## CYFIP2, Cytoplasmic FMR1-interacting protein in Macaca mulatta

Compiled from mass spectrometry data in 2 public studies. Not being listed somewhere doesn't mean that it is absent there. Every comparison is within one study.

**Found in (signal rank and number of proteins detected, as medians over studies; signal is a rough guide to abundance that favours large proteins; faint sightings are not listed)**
- supramarginal gyrus — rank 300 of 6200 (1 study)
- entorhinal cortex — rank 460 of 1300 (1 study)
- dorsolateral prefrontal cortex — rank 530 of 1100 (1 study)
- primary visual cortex — rank 600 of 1200 (1 study)
- kidney — rank 3000 of 5900 (1 study)
- thyroid gland — rank 3300 of 5000 (1 study)